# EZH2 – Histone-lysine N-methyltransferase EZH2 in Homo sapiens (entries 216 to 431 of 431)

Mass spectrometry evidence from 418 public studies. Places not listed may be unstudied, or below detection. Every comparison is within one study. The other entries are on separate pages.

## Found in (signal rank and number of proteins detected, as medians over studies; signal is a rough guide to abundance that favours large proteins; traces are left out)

- KM12SM cells; rank 4300 of 6700 (1 study)
- PC-3 cells; rank 4800 of 8300 (2 studies)
- Caco-2 cells (Homo sapiens with Severe acute respiratory syndrome coronavirus 2); rank 4500 of 7400 (1 study)
- Caco-2 cells; rank 4500 of 7400 (1 study)
- HT-29 cells; rank 4600 of 7500 (5 studies, 2000 to 5500)
- GAMG cells; rank 4400 of 7000 (2 studies, 4200 to 4600)
- luminal progenitor cells; rank 4000 of 5800 (1 study)
- NB1 cells; rank 4800 of 8300 (2 studies, 4600 to 5100)
- GSC456 glioblastoma stem cells; rank 4400 of 7000 (1 study)
- VL-17A cells; rank 4100 of 6100 (1 study)
- TIG-3 cells; rank 4300 of 6700 (1 study)
- MEG-01 cells; rank 4600 of 7400 (1 study)
- Huh7 cells (Homo sapiens with SARS coronavirus); rank 4300 of 6500 (1 study)
- Calu-3 cells (Homo sapiens with Severe acute respiratory syndrome coronavirus 2); rank 4600 of 7400 (1 study)
- Hep3B2.1-7 cells; rank 4300 of 6600 (1 study)
- SNU-423 cells; rank 4400 of 6600 (1 study)
- HepG2 cells; rank 4900 of 8200 (9 studies, middle half 4300 to 5100)
- U2OS cells; rank 4800 of 7800 (4 studies, 2100 to 5700)
- A2780 cells; rank 4800 of 7600 (2 studies, 4200 to 5300)
- neural stem cells; rank 5000 of 8400 (2 studies, 4500 to 5500)
- BJ-5ta cells; rank 4400 of 6400 (1 study)
- SKOV3-IP1 cells; rank 4400 of 6300 (1 study)
- EBC-1 cells; rank 4700 of 7100 (1 study)
- SK-MEL-2 cells; rank 4500 of 6600 (1 study)
- BLM cells; rank 4900 of 7700 (1 study)
- renal proximal tubular epithelial cells; rank 4900 of 7500 (1 study)
- iPSC-derived cardiac cells; rank 4700 of 6800 (1 study)
- hTERT RPE-1 cells; rank 5000 of 7800 (2 studies, 4900 to 5100)
- urothelial cells; rank 4900 of 7500 (1 study)
- H441 cells; rank 5000 of 7700 (2 studies, 4900 to 5000)
- N/TERT-1 keratinocytes; rank 4700 of 6900 (1 study)
- leukemic stem/progenitor cells; rank 5000 of 7800 (1 study)
- HFFF2 cells; rank 4700 of 6700 (1 study)
- THP-1 macrophages (Homo sapiens with Vaccinia virus); rank 4900 of 7200 (1 study)
- HFFF-TERT fibroblasts (Homo sapiens with Human betaherpesvirus 5); rank 5100 of 7800 (1 study)
- lentoid bodies; rank 5500 of 8700 (1 study)
- TT cells; rank 5400 of 8100 (1 study)
- U-87 MG cells; rank 5100 of 7400 (1 study)
- medulloblastoma; rank 5400 of 8200 (1 study)
- ARPE-19 cells; rank 5500 of 8300 (1 study)
- medulloblastoma tumor; rank 5500 of 8300 (1 study)
- iPSC-derived macrophages; rank 5800 of 9100 (1 study)
- NCI-H2030 cells; rank 5400 of 7900 (1 study)

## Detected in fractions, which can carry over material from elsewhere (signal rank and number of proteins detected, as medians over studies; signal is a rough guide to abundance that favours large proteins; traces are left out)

- HEK293 cells, chromatin; rank 800 of 4500 (1 study)
- HEK293F cells, nucleus; rank 1000 of 5100 (1 study)
- KBM-7 cells, chromatin; rank 850 of 3200 (1 study)
- Huh7 cells, nucleus; rank 1100 of 4200 (1 study)
- fibroblasts, nucleus (Homo sapiens with Murine respirovirus); rank 1900 of 6600 (1 study)
- fibroblasts, nucleus; rank 1900 of 6600 (1 study)

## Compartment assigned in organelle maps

- chromatin; U2OS cells, THP-1 cells
- nucleus; NCI-H1568 cells, NCI-H1975 cells, NCI-H2009 cells

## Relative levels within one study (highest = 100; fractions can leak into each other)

- CAL-51 cells 100, SUM149PT cells 74, BT-20 cells 71, HCC38 cells 70, down to HCC1419 cells 48
- embryoid bodies 100, induced pluripotent stem cells 88, foreskin fibroblasts 36
- embryonic stem cells 100, embryoid bodies 82, foreskin fibroblasts 57
- embryonic stem cells 100, embryoid bodies 73, foreskin fibroblasts 51
- RS4;11 cells 100, NB4 cells 86, UT-7 cells 79, THP-1 cells 77, down to KG-1 cells 21
- COR-L24 cells 100, SU.86.86 cells 81, TT cells 24
- induced pluripotent stem cells 100, iPSC-derived endothelial cells 10
- Jurkat cells 100, HEK293T cells 53, CAL-33 cells 34, SK-N-AS cells 21
- HCT116 cells 100, HEK293T cells 78, RPE1 cells 62, U2OS cells 50
- K562 cells 100, Jurkat cells 93, NCI-H1975 cells 57, SK-MEL-147 cells 51, down to LPS141 cells 19
- Panc 10.05 cells 100, PANC-1 cells 11, MIA PaCa-2 cells 6, HPAC cells 6, down to SW1990 cells 3
- GIN8 cells 100, GIN31 cells 73, GIN28 cells 73, astrocytes 43
- fractions of neural stem cells: nucleus 100, whole 31, cytosol 23
- MOLM-16 cells 100, K562 cells 86, NOMO-1 cells 37

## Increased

- primary B cells isolated from human peripheral blood and cultured; EBV infection (2 days) vs uninfected: 1.8-fold (n=3)
- primary B cells isolated from human peripheral blood and cultured; EBV infection (4 days) vs uninfected: 5.7-fold (n=3)
- primary B cells isolated from human peripheral blood and cultured; EBV infection (7 days) vs uninfected: 5.2-fold (n=3)
- primary B cells isolated from human peripheral blood and cultured; EBV infection (14 days) vs uninfected: 5-fold (n=3)
- primary B cells isolated from human peripheral blood and cultured; EBV infection (28 days) vs uninfected: 4.8-fold (n=3)
- human HEK293T cells; MG132 vs DMSO in complete medium: 1.5-fold (n=4)
- human HT-29 colorectal adenocarcinoma cells; 25 µM mitragynine (24 h) vs DMSO vehicle: 1.6-fold (n=5)
- human hTERT-RPE-1 cells synchronised with palbociclib; 15 h (M/early G1) vs 0 h after release from palbociclib arrest: 1.3-fold (n=2)
- human induced pluripotent stem cells 201B7 vs human dermal fibroblasts HDF1388 in culture; iPSC 201B7 vs parental dermal fibroblasts: 8.6-fold (n=3)
- human KOLF2.1J iPSCs differentiated into neurons in culture; day 3 of neuronal differentiation vs undifferentiated iPSCs: 2.2-fold (n=5)
- human KOLF2.1J iPSCs differentiated into neurons in culture; day 7 of neuronal differentiation vs undifferentiated iPSCs: 2.1-fold (n=5)
- human K562 cells; 10-fold excess cysteine vs complete medium (24 h): 1.7-fold (n=4)
- early-stage non-small cell lung cancer tumours; squamous cell carcinoma vs adenocarcinoma: 1.5-fold (n=32)
- early-stage non-small cell lung cancer tumours; large cell carcinoma vs adenocarcinoma: 1.5-fold (n=22)
- early-stage non-small cell lung cancer tumours; large cell neuroendocrine carcinoma vs adenocarcinoma: 2.9-fold (n=10)
- human induced pluripotent stem cell-derived retinal pigment epithelium monolayers; 48 h after enzymatic dissociation vs undissociated monolayer: 1.7-fold (n=3)
- PMA-differentiated human THP-1 macrophages; MVA infection (12 h) vs mock-infected (12 h): 1.3-fold (n=2)

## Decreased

- human 1BR3-hTERT immortalized fibroblasts; 6 Gy irradiation (48 h) vs untreated, in PBRM1 knockout cells: 2.3-fold (n=2)
- human A549 cells; PR8 wild-type influenza A virus infection vs mock: 1.6-fold (n=6)
- human A549 lung adenocarcinoma cells; bleomycin (60 ug/mL, 72 h) vs DMSO control: 2.3-fold (n=5)
- human CD4+ T cells infected in vitro with wild-type HIV-1; tazemetostat vs DMSO, wild-type HIV-1 infection: 1.9-fold (n=6)
- human cerebral organoids derived from stem cells; day 120 vs day 0 of differentiation: 1.7-fold (n=4)
- differentiated epithelial cells of human colon organoids grown in vitro vs stem cells of human colon organoids grown in vitro; differentiated cells vs stem cells: 1.7-fold (n=3)
- 10-week cortical organoids differentiated from human induced pluripotent stem cells vs human induced pluripotent stem cells (UCLiOO017-A-1 line); cortical organoids (IDMA medium) vs undifferentiated iPSCs: quantified only in iPSC (n=3)
- human neural stem cells differentiated in culture for 14 days vs human neural stem cells in culture; 14 days of differentiation (PBS) vs undifferentiated: 1.5-fold (n=3)
- embryoid bodies differentiated from human HS980 embryonic stem cells vs human HS980 embryonic stem cells; embryoid body differentiation vs undifferentiated stem cells: 1.4-fold (n=3)
- human EW-1 Ewing sarcoma cells with doxycycline-inducible EWSR1-FLI1 shRNA; doxycycline-induced EWSR1-FLI1 knockdown vs untreated: 1.6-fold (n=3)
- human EW-22 Ewing sarcoma cells with doxycycline-inducible EWSR1-FLI1 shRNA; doxycycline-induced EWSR1-FLI1 knockdown vs untreated: 1.6-fold (n=3)
- human EW-7 Ewing sarcoma cells with doxycycline-inducible EWSR1-FLI1 shRNA; doxycycline-induced EWSR1-FLI1 knockdown vs untreated: 1.5-fold (n=3)
- human HCC827 lung adenocarcinoma cells; gefitinib-resistant HCC827/GR vs parental HCC827: 2.1-fold (n=3)
- human HCCLM3 hepatocellular carcinoma cells; TGFB1 (10 ng/mL, 48 h) vs untreated: 2.1-fold (n=3)
- human HCT-116 colon cancer cells; CB039 (24 h) vs DMSO: 2-fold (n=4)
- human HCT-116 colon cancer cells; CB093 (24 h) vs DMSO: 1.7-fold (n=4)
- human HCT116 cells; indisulam (24 h) vs DMSO: 2.2-fold (n=6)
- human Hs578T breast cancer cells; CD44 siRNA knockdown vs control: 1.3-fold (n=3)
- human HT29 colorectal cancer cells; PHD2 and GSTP1 double knockout vs control: 1.7-fold (n=3)
- NP-40-insoluble fraction of human IMR90 lung fibroblasts; replicative senescent vs proliferative: 3.2-fold (n=4)
- NP-40-insoluble fraction of human IMR90 lung fibroblasts; replicative senescent vs proliferative, both ATP-supplemented: 3.2-fold (n=4)
- NP-40-soluble fraction of human IMR90 lung fibroblasts; replicative senescent vs proliferative: 3-fold (n=4)
- total lysate of human IMR90 lung fibroblasts; replicative senescent vs proliferative: 4.9-fold (n=4)
- proliferative early-passage human IMR90 lung fibroblasts; serum starvation (0.01% FBS, 1 day) vs complete medium: 3.5-fold (n=3)
- proliferative early-passage human IMR90 lung fibroblasts; hydrogen peroxide (2 h, lysed 24 h later) vs untreated: 1.9-fold (n=3)
- human IMR90 lung fibroblasts; replicative senescence vs proliferative cells: 1.6-fold (n=4)
- human IMR90 lung fibroblasts; replicative senescence vs proliferative: 1.8-fold (n=4)
- human IMR90 lung fibroblasts; replicative senescence vs proliferative, both treated with 8 uM Bortezomib for 4 h: 1.8-fold (n=4)
- induced hepatocytes differentiated from human iPSCs in culture vs human induced pluripotent stem cells; induced hepatocytes vs iPSCs, both control: quantified only in iPSC control (n=5)
- human hiPSC-derived Ngn2-induced neurons vs human hiPSCs; Ngn2-induced neurons (18 days) vs hiPSCs: 2.3-fold (n=2)
- human iPSC-derived cells carrying doxycycline-inducible NGN2, cultured feeder-free; day 7 of neuronal induction vs undifferentiated iPSCs: 3-fold (n=3)
- human iPSC-derived cells carrying doxycycline-inducible NGN2, cultured feeder-free; day 14 of neuronal induction vs undifferentiated iPSCs: 3.2-fold (n=3)
- human iPSC-derived endothelial cells vs human induced pluripotent stem cells; iPSC-derived endothelial cells (day 21) vs undifferentiated iPSCs: 7.7-fold (n=3)
- human induced pluripotent stem cells differentiated into keratinocytes in culture; day 17 of differentiation vs day 0: 2.6-fold (n=5)
- human KOLF2.1J iPSCs differentiated into neurons in culture; day 21 of neuronal differentiation vs undifferentiated iPSCs: 1.7-fold (n=5)
- human Ff-I01 iPSCs differentiated into hepatocyte-like cells in 2D culture; day 11 of differentiation vs day 0 iPSCs: 1.5-fold (n=3)
- human Ff-I01 iPSCs differentiated into hepatocyte-like cells in 2D culture; day 13 of differentiation vs day 0 iPSCs: 1.8-fold (n=3)
- human Ff-I01 iPSCs differentiated into hepatocyte-like cells in 2D culture; day 17 of differentiation vs day 0 iPSCs: 3.1-fold (n=2)
- human Ff-I01 iPSCs differentiated into hepatocyte-like cells in 2D culture; day 21 of differentiation vs day 0 iPSCs: 2.6-fold (n=3)
- human jejunal enteroids derived from adult stem cells; apical-out suspension culture vs Matrigel culture, both in differentiation medium for 6 days: quantified only in Matrigel enteroids (n=4)
- NP-40-soluble proteins of human K562 cells; heat shock (0 h recovery) vs mock shock: 1.8-fold (n=3)
- NP-40-soluble proteins of human K562 cells; heat shock (1 h recovery) vs mock shock: 1.6-fold (n=3)
- NP-40-soluble proteins of human K562 cells; heat shock (2 h recovery) vs mock shock: 1.5-fold (n=3)
- human K562 chronic myeloid leukemia cells and their imatinib-resistant derivative ImR; imatinib-resistant ImR vs parental K562, both drug-free: 1.3-fold (n=4)
- immortalized human KM155C25 skeletal muscle satellite cells; differentiation day 1 (24 h) vs proliferating myoblasts (day -1): 1.5-fold (n=3)
- immortalized human KM155C25 skeletal muscle satellite cells; differentiation day 2 (48 h) vs proliferating myoblasts (day -1): 1.8-fold (n=3)
- immortalized human KM155C25 skeletal muscle satellite cells; differentiation day 3 (72 h) vs proliferating myoblasts (day -1): 2.2-fold (n=3)
- immortalized human KM155C25 skeletal muscle satellite cells; differentiation day 4 (96 h) vs proliferating myoblasts (day -1): 2.4-fold (n=3)
- human LNCaP cells grown in charcoal-stripped serum medium; 10 nM R1881 vs ethanol vehicle: 1.8-fold (n=3)
- human LUHMES cells differentiated towards neurons in culture; day 15 of differentiation vs day 0, wild type: 3.7-fold (n=3)
- human MCF7 breast cancer cells; STARD7 shRNA knockdown vs control shRNA: 1.6-fold (n=3)
- human MDA-MB-231 breast cancer cells; palbociclib (7 days) vs DMSO, in serum-containing medium: 3.5-fold (n=2)
- human MDA-MB-231 breast cancer cells; palbociclib (7 days) vs DMSO, serum-free medium for the last 24 h: 3.3-fold (n=3)
- human MDA-MB-231 triple-negative breast cancer cells; radioresistant vs parental (radiosensitive): 2.6-fold (n=3)
- human mesenchymal stem cells during induced adipogenic differentiation; day 2 vs day 0 of adipogenic induction, no inhibitor: 2.7-fold (n=3)
- human MHH-ES-1 Ewing sarcoma cells with doxycycline-inducible EWSR1-FLI1 shRNA; doxycycline-induced EWSR1-FLI1 knockdown vs untreated: 2.1-fold (n=3)
- human MM.1S multiple myeloma cells; palbociclib (24 h) vs DMSO: 1.5-fold (n=2)
- human MM.1S multiple myeloma cells; YKL-06-102 (24 h) vs DMSO: 1.5-fold (n=2)
- human MM.1S multiple myeloma cells; E14 (1 µM, 18 h) vs DMSO: 1.7-fold (n=4)
- human OMM2.5 uveal melanoma cells expressing Cas9 with a doxycycline-inducible CDS2 sgRNA; doxycycline-induced CDS2 knockout vs DMSO vehicle: 1.5-fold (n=3)
- human PANC-1 pancreatic cancer cells; RMC-7977 (168 h) vs DMSO: 1.6-fold (n=3)
- human ReNcell neural stem cells differentiated into neurons; day 3 vs day 0 of neuronal induction, 2D culture: 2.1-fold (n=2)
- human ReNcell neural stem cells differentiated into neurons; day 8 vs day 0 of neuronal induction, 2D culture: 2.6-fold (n=2)
- human ReNcell neural stem cells differentiated into neurons; day 18 vs day 0 of neuronal induction, 2D culture: 2.4-fold (n=2)
- human SH-SY5Y neuroblastoma cells; differentiation for 10 days vs undifferentiated, wild type: 3.1-fold (n=3)
- human SW1222 colorectal cancer cells; hypoxia vs normoxia, both at pH 6.4: 2-fold (n=3)
- human SW1222 colorectal cancer cells; acidic pH 6.4 vs pH 7.4, both in hypoxia: 1.8-fold (n=3)
- intact dorsal forebrain-enriched telencephalic organoids grown from human H9 embryonic stem cells; day 90 vs day 60: 1.3-fold (n=3)
- PMA-differentiated human THP-1 macrophages vs human THP-1 cells; PMA-differentiated M0 macrophages vs undifferentiated THP-1 monocytes: 2.3-fold (n=3)
- human U251 glioblastoma cells under continuous temozolomide treatment; temozolomide for 6 days vs untreated: 1.7-fold (n=5)
- human UM-Chor1 chordoma cells expressing Cas9; TBXT-inhibiting DARPin D4 vs control DARPin E3_5, both with IGFBP3 knockout: quantified only in IGFBP3 KO (n=3)

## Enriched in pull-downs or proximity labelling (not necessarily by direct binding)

- anti-EZH2 pull-downs from human DIPG007 diffuse midline glioma cells vs anti-IgG control pull-downs from human DIPG007 diffuse midline glioma cells; EZH2 pull-down vs IgG control: quantified only in EZH2 IP (n=3)
- engineered vascular tissues (fibrin-based 3D hydrogels) from primary human aortic smooth muscle cells, deglycosylated; guanidine-extracted ECM-enriched fraction vs tissue lysis buffer soluble fraction: 11-fold (n=7)
- anti-EED pull-downs from human fibroblasts vs anti-IgG pull-downs from human fibroblasts; EED pull-down vs IgG control, cycling cells: quantified only in Cycling EED (n=3)
- anti-EZH1 pull-downs from human fibroblasts vs anti-IgG pull-downs from human fibroblasts; EZH1 pull-down vs IgG control, cycling cells: quantified only in Cycling EZH1 (n=3)
- anti-EZH1 pull-downs from human fibroblasts vs anti-IgG pull-downs from human fibroblasts; EZH1 pull-down vs IgG control, quiescent cells: quantified only in Quiescent EZH1 (n=3)
- anti-FLAG pull-downs from human HEK293 cells stably expressing FLAG-HA-EPOP vs anti-FLAG pull-downs from human HEK293 cells stably expressing FLAG-HA-GFP; EPOP wild-type pull-down vs GFP alone: 8.2-fold (n=4)
- anti-FLAG pull-downs from human HEK293 cells stably expressing FLAG-HA-EPOP vs anti-FLAG pull-downs from human HEK293 cells stably expressing FLAG-HA-GFP; EPOP L40A pull-down vs GFP alone: 4.8-fold (n=4)
- pull-downs from the nuclear fraction of DSP-crosslinked human HEK293-F cells; anti-CCT3 IP vs mock IgG IP, nuclear fraction: quantified only in nucleus CCT3 (n=4)
- human HEK293T cells, nucleus proximity-labeling samples; BmTyr with Cu labeling vs untransfected: quantified only in BmTyr Cu (n=3)
- Strep-tag pull-downs from human HEK293T cell lysate with recombinant H1.2 bait vs Strep-tag pull-downs from human HEK293T cell lysate with no bait protein; H1.2 pull-down vs beads only: quantified only in H1.2 wild-type (n=3)
- streptavidin-bead pull-downs from human HEK293T cell lysate; nucleosome pull-down vs empty beads: quantified only in nucleosome (n=3)
- streptavidin-bead pull-downs from human HEK293T cell lysate; chromatosome (unmodified H1.2) pull-down vs empty beads: quantified only in chromatosome unmodified (n=3)
- anti-FLAG pull-downs from human HEK293T cells; Flag-YTHDC1 pull-down vs empty vector pull-down: 4.9-fold (n=3)
- immunoprecipitates from human IGR37 melanoma cells; anti-EZH2 pull-down vs IgG control: quantified only in EZH2 IP (n=3)
- RNA-binding protein pull-downs from human Jurkat T cells co-incubated with EVs from RBE cells; EV RNA-tagged pull-down vs control, 1 h co-incubation: 2-fold (n=3)
- RNA pull-downs with biotinylated PLUM RNA from nuclear extracts of human KMS11 myeloma cells; full-length PLUM RNA pull-down vs PLUM RNA lacking exon 7 pull-down: 25-fold (n=4)
- immunoprecipitates from human LM MEL45 melanoma cells; anti-EZH2 pull-down vs IgG control: quantified only in EZH2 IP (n=3)
- human NCI-H69 small cell lung cancer cells; EZH2 ProtA-TurboID vs IgG control, after DMSO: 47-fold (n=3)
- streptavidin pull-downs of biotinylated proteins from human RKO cells expressing TurboID-TRIM52 vs streptavidin pull-downs of biotinylated proteins from human RKO cells expressing TurboID-EGFP; TurboID-TRIM52 pull-down vs TurboID-EGFP pull-down, both untreated: 2.5-fold (n=3)
- anti-Flag pull-downs from nuclear extracts of human ST88-14 cells; Flag-EZH2 pull-down vs control pull-down without Flag-EZH2: 800-fold (n=3)
- anti-FLAG pull-downs from nuclear extracts of human U2OS cells; Flag-EZH2 pull-down vs untagged control, wild-type cells: quantified only in EZH2-Flag WT (n=3)
- streptavidin pull-downs after antibody-targeted ProtA-Turbo biotinylation in human U937 cells; H3K9me3-targeted ProtA-Turbo vs IgG-targeted control: 3.3-fold (n=3)

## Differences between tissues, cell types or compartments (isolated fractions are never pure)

- Homo sapiens cultured cells; nucleus vs cytoplasm in mock-infected cells: quantified only in mock nucleus (n=4)
- Homo sapiens; fibroblasts vs iPSCs: 2.5-fold lower (n=3)
- Homo sapiens; foreskin fibroblasts vs H9 embryonic stem cells: 1.8-fold lower (n=3)
- Homo sapiens; foreskin fibroblasts vs HS980 embryonic stem cells: 2-fold lower (n=3)
- Homo sapiens HEK293F cells; nuclear fraction vs cytoplasmic fraction: 12-fold higher (n=4)
- Homo sapiens; hiPS cells vs HEK293 cells, both carrying inducible KRAB-dCas9: 3.7-fold lower (n=3)
- human neural stem cells; nucleus vs whole cell input: 3-fold higher (n=4)
- human neural stem cells; nucleus vs cytosol: 4.4-fold higher (n=4)
- Homo sapiens; RKO cells vs iPSCs: 1.3-fold higher (n=3)

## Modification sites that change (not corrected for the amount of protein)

- S362 phosphorylation (Q15910): human A549 cells; HBSS starvation (1 h) vs fed DMEM: 1.9-fold higher (n=6)
- S362 phosphorylation (Q15910): human pancreatic ductal adenocarcinoma cells; copanlisib (24 h) vs vehicle control (24 h): 1.9-fold higher (n=3)
- S362 phosphorylation (Q15910): human pancreatic ductal adenocarcinoma cells; copanlisib plus subasumstat (24 h) vs vehicle control (24 h): 1.9-fold higher (n=3)
- S363 phosphorylation (Q15910): human pancreatic ductal adenocarcinoma cells; copanlisib (24 h) vs vehicle control (24 h): 1.9-fold higher (n=3)
- S363 phosphorylation (Q15910): human pancreatic ductal adenocarcinoma cells; copanlisib plus subasumstat (24 h) vs vehicle control (24 h): 1.9-fold higher (n=3)
- S363 phosphorylation (Q15910): human U251 glioblastoma cells; 10 µM ALGERNON (72 h) vs untreated: 2.1-fold lower (n=4)
- S366 phosphorylation (Q15910): human BT-474 cells; 10% serum (10 min) vs untreated: 200-fold higher (n=4)
- S366 phosphorylation (Q15910): human ML-1 cells; 10% serum (10 min) vs untreated: 1.8-fold higher (n=4)
- S366 phosphorylation (Q15910): human pancreatic ductal adenocarcinoma cells; copanlisib (24 h) vs vehicle control (24 h): 2-fold higher (n=3)
- S366 phosphorylation (Q15910): human pancreatic ductal adenocarcinoma cells; copanlisib plus subasumstat (24 h) vs vehicle control (24 h): 2-fold higher (n=3)
- S366 phosphorylation (Q15910): human RPE1 epithelial cells; DYRK1B-SFB overexpression (doxycycline, 36 h) vs DYRK1B control line: 2.3-fold lower (n=2)
- S380 phosphorylation (Q15910): human MIA PaCa-2 pancreatic cancer cells; MRTX1257 (24 h) vs DMSO: 1.4-fold lower (n=4)
- S380 phosphorylation (Q15910): human SW-480 colorectal adenocarcinoma cells; LB-100 (4 µM, 12 h) vs untreated: 1.7-fold lower (n=4)
- S380 phosphorylation (Q15910): orthotopic xenograft tumours of human HPAF-II pancreatic cancer cells in NSG mice; ETC-159 (56 h) vs vehicle: 4.5-fold lower (n=5)
- S412 phosphorylation (Q15910): human BL-2 Burkitt lymphoma cells; 30 min anti-IgM stimulation vs unstimulated, both with DMSO solvent: 1.3-fold lower (n=2)
- S412 phosphorylation (Q15910): human BL-2 Burkitt lymphoma cells; rapamycin vs DMSO, both with anti-IgM: 1.8-fold higher (n=2)
- S412 phosphorylation (Q15910): human NCI-H358 lung cancer cells; MRTX1257 (24 h) vs DMSO: 2.5-fold lower (n=4)
- T339 phosphorylation (Q15910): human BL-2 Burkitt lymphoma cells; 30 min anti-IgM stimulation vs unstimulated, both with DMSO solvent: 2.9-fold lower (n=2)
- T367 phosphorylation (Q15910): human NCI-H358 lung cancer cells; MRTX1257 (24 h) vs DMSO: 1.6-fold lower (n=4)
- T367 phosphorylation (Q15910): human NCI-H358 lung cancer cells; MRTX1257 (72 h) vs DMSO: 1.3-fold lower (n=4)
- T367 phosphorylation (Q15910): human ML-1 cells; 10% serum (10 min) vs untreated: 1.9-fold higher (n=4)
- T367 phosphorylation (Q15910): human RPE1 epithelial cells; DYRK1B-SFB overexpression (doxycycline, 36 h) vs DYRK1B control line: 1.5-fold lower (n=2)
- T367 phosphorylation (Q15910): human U251 glioblastoma cells; 10 µM L41 (72 h) vs untreated: 2.1-fold lower (n=4)
- T367 phosphorylation (Q15910): human U251 glioblastoma cells; 10 µM ALGERNON (72 h) vs untreated: 2.3-fold lower (n=4)
- T369 phosphorylation (Q15910): human pluripotent stem cells differentiating into cerebral organoids; 4 days vs 0 min of differentiation: 2.6-fold higher (n=4)
- T388 phosphorylation (Q15910): human PANC-1 pancreatic carcinoma cells; vvDD-IL2 vaccinia virus infection vs mock: 1.3-fold lower (n=4)
- T416 phosphorylation (Q15910): human BL-2 Burkitt lymphoma cells; 30 min anti-IgM stimulation vs unstimulated, both with DMSO solvent: 1.4-fold lower (n=2)
- T487 phosphorylation (Q15910): human NCI-H358 lung cancer cells; MRTX1257 (72 h) vs DMSO: 1.5-fold lower (n=4)
- T487 phosphorylation (Q15910): human RPE1 epithelial cells; DYRK1B-SFB overexpression (doxycycline, 36 h) vs DYRK1B control line: 1.4-fold lower (n=2)
- T487 phosphorylation (Q15910): human RPE-1 retinal pigment epithelial cells; DYRK1A(WT)-SFB overexpression vs parental: 2.8-fold lower (n=4)
- T487 phosphorylation (Q15910): human RPE-1 retinal pigment epithelial cells; kinase-dead DYRK1A(K188R)-SFB vs wild-type DYRK1A-SFB overexpression: 2.8-fold higher (n=4)
- T487 phosphorylation (Q15910): human SW837 colorectal cancer cells; MRTX1257 (72 h) vs DMSO: 1.4-fold lower (n=4)